Gallus gallus REXO4, RNA exonuclease 4

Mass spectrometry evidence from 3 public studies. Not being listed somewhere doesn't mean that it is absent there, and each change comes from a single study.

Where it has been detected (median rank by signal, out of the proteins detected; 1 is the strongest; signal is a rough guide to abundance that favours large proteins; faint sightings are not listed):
bursa of Fabricius (Gallus gallus with Reticuloendotheliosis virus) — rank 2100 of 5600 (1 study)
DT40 cells — rank 2000 of 4100 (1 study)
chondrogenic micromass culture — rank 3900 of 5900 (1 study)

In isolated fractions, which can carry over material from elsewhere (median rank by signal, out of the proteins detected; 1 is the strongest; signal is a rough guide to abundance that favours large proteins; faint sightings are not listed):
DT40 cells, chromatin — rank 740 of 4200 (1 study)